# maa – Maltose O-acetyltransferase, Escherichia coli

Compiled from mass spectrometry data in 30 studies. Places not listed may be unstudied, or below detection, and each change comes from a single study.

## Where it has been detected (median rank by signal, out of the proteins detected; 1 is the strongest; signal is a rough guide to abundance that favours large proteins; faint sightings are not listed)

* cultured cells [rank 1100 of 2000 (25 studies, middle half 830 to 1300)]
* cultured cells (Escherichia coli with Escherichia virus T7) [rank 1600 of 2700 (1 study)]
* cultured cells (Escherichia coli with Escherichia phage hildybeyeler) [rank 1600 of 2400 (1 study)]

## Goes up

* Escherichia coli BW25113 cultures | CP4-57 prophage deletion vs wild type, mid-log in LB | 1.6-fold (n=3)
* Escherichia coli BW25113 cultures | ssrA deletion vs wild type, mid-log in LB | 1.7-fold (n=3)
* Escherichia coli BW25113 cultures carrying the pMW118 vector | CP4-57 prophage deletion vs wild type, both with pMW118 vector | 1.9-fold (n=3)
* Escherichia coli BW25113 cultures carrying the pMW118 vector | ssrA deletion vs wild type, both with pMW118 vector | 2.1-fold (n=3)
* Escherichia coli MG1655 cultures | CP4-57 prophage deletion vs wild type, mid-log in LB | 1.6-fold (n=3)
* Escherichia coli W3110 Δrha cells carrying a rhamnose-inducible expression vector, grown in LB | periplasmic hGH production (PhoA signal peptide) vs empty vector | 2.4-fold (n=3)
* uropathogenic Escherichia coli CFT073 cells grown in MOPS glucose minimal medium | aerobic vs anaerobic growth, wild type | 1.6-fold (n=3)
* Escherichia coli K-12 MG1655 cultures | 5x rnpA49 amplification vs rnpA49 parent, both at 30 C | 1.4-fold (n=2)
* Escherichia coli K-12 MG1655 cultures | 5x rnpA49 amplification vs rnpA49 parent, both at 40 C | 1.5-fold (n=2)

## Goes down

* Escherichia coli K-12 cells | valine added vs no addition, editing-deficient IleRS with clpB deletion | 1.6-fold (n=4)
* uropathogenic Escherichia coli CFT073 cells grown in MOPS glucose minimal medium | fur deletion vs wild type, anaerobic growth | 2.8-fold (n=3)
* Escherichia coli K-12 cells growing in LB | 90 min outgrowth vs stationary phase (0 min) | 1.8-fold (n=2)
* Escherichia coli BW25113 cells grown anaerobically in LB with nitrate | 2,2'-dipyridyl (iron chelation) vs no chelator, in tusA deletion | 1.8-fold (n=3)